== ABC-type transport system,cystine/aminoacid-family extracellular solute-binding protein (CD630_21740) in Clostridioides difficile ==

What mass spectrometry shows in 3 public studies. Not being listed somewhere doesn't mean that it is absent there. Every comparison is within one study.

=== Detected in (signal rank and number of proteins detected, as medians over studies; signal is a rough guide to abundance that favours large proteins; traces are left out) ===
* cultured cells (Clostridioides difficile with Agathobacter rectalis)	#200 of 1700 (1 study)
* cultured cells	#320 of 1700 (2 studies, 170 to 470)

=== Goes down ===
* spores vs vegetative cells [spores of Clostridioides difficile 630 vs vegetative cells of Clostridioides difficile 630 grown in culture]: 2.2x (n=3)